**ndk – Nucleoside diphosphate kinase in Helicobacter pylori**

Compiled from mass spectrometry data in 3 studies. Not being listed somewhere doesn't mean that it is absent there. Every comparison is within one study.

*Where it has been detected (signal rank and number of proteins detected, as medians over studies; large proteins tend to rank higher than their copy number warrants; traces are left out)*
cultured cells  #47 of 1100 (3 studies, 30 to 69)

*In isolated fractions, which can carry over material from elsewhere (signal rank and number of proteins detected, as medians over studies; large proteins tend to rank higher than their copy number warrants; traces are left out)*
cultured cells, shaving supernatant  #170 of 800 (1 study)

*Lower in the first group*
trypsin shaving vs no trypsin, 30 min, PFA-fixed cells, in shaving supernatant of live Helicobacter pylori strain J99 cells: 1.6× (n=4)